## Cavia porcellus ACLY (ATP-citrate synthase) [H0VHR6]

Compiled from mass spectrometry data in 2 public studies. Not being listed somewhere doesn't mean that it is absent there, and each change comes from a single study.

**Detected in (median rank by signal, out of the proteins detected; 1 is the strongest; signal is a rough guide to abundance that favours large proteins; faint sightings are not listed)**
• retina — no. 38 of 6600 (1 study)
• choroid — no. 180 of 6700 (1 study)
• sclera — no. 200 of 6100 (1 study)
• cochlea — no. 330 of 1300 (1 study)